## Triticum aestivum TRAES_3BF091100240CFD_c1, Small ubiquitin-related modifier [W5D2R4]

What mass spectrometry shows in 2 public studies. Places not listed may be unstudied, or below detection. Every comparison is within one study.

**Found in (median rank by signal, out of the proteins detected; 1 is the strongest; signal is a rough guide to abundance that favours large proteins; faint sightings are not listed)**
- root  no. 900 of 6100 (1 study)
- leaf  no. 2300 of 4100 (1 study)

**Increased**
- leaves of hydroponically grown wheat seedlings (cultivar Leningradskaya 6) | drought (20% PEG-6000, 8 days) vs control | 1.4x (n=3)